HDT2 (C2H2-type domain-containing protein) in Glycine max [I1LKW2]

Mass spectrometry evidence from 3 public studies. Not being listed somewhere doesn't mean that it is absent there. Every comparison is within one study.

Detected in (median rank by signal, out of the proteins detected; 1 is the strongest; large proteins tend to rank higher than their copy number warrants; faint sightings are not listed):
- seed; no. 2100 of 3500 (1 study)
- alternative protein food; no. 3000 of 4300 (1 study)
- leaf; no. 4600 of 7200 (1 study)